Proteins co-purifying with Myc-tagged DTX3L from human HEK293 cells

Myc-tagged full-length DTX3L was overexpressed in human embryonic kidney HEK293 cells, captured on anti-Myc beads and compared with empty-vector pull-downs. DTX3L is a Deltex-family RING E3 ubiquitin ligase that partners with the ADP-ribosyltransferase PARP9 and has been implicated in the DNA damage response.

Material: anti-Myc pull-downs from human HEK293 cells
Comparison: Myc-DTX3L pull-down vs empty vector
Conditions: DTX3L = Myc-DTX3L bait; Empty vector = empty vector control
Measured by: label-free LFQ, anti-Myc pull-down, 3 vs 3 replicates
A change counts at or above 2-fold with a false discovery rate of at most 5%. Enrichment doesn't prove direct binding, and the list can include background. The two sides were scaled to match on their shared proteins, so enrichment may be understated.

Of 604 proteins compared, 1 was enriched.

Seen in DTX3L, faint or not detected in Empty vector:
gene	protein_name	replicates_detected
DTX3L	E3 ubiquitin-protein ligase DTX3L	3/3

Only the tagged bait itself is clearly enriched over the control. PARP9 was not among the enriched proteins in these unstressed cells.